GDI2 – Rab GDP dissociation inhibitor, Macaca mulatta

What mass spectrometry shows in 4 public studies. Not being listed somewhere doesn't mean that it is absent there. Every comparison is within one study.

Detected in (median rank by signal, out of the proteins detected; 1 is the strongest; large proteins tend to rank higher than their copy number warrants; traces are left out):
  hypothalamus [no. 79 of 6100 (1 study)]
  hippocampus [no. 120 of 5800 (1 study)]
  superior temporal gyrus [no. 130 of 6000 (1 study)]
  frontal pole [no. 140 of 6000 (1 study)]
  supramarginal gyrus [no. 140 of 6200 (1 study)]
  pituitary gland [no. 190 of 7200 (1 study)]
  adrenal gland [no. 320 of 7100 (1 study)]
  thymus [no. 340 of 6800 (1 study)]
  spleen [no. 330 of 6400 (1 study)]
  uterus [no. 300 of 4800 (1 study)]
  ovary [no. 290 of 4400 (1 study)]
  ileocecum [no. 330 of 5300 (1 study)]
  aortic arch [no. 330 of 4800 (1 study)]
  fallopian tube [no. 390 of 6400 (1 study)]
  duodenum [no. 380 of 5900 (1 study)]
  stomach [no. 410 of 6600 (1 study)]
  carotid artery [no. 360 of 4500 (1 study)]
  femoral artery [no. 320 of 3500 (1 study)]
  cecum [no. 440 of 6500 (1 study)]
  thyroid gland [no. 390 of 5000 (1 study)]
  lung [no. 440 of 6200 (1 study)]
  liver [no. 410 of 4900 (1 study)]
  seminal plasma [no. 250 of 1600 (1 study)]
  femoral vein [no. 390 of 3300 (1 study)]
  kidney [no. 530 of 5900 (1 study)]
  dorsolateral prefrontal cortex [no. 260 of 1100 (1 study)]
  heart [no. 460 of 3300 (1 study)]
  pancreas [no. 660 of 5300 (1 study)]
  primary visual cortex [no. 330 of 1200 (1 study)]
  skin of back [no. 710 of 5300 (1 study)]
  entorhinal cortex [no. 370 of 1300 (1 study)]
  facial skin [no. 600 of 3400 (1 study)]
  skeletal muscle [no. 530 of 2000 (1 study)]

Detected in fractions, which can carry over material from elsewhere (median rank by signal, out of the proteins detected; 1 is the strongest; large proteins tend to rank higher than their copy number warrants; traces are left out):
  lens nucleus, water-soluble fraction [no. 50 of 180 (1 study)]
  lens nucleus, water-insoluble fraction [no. 77 of 270 (1 study)]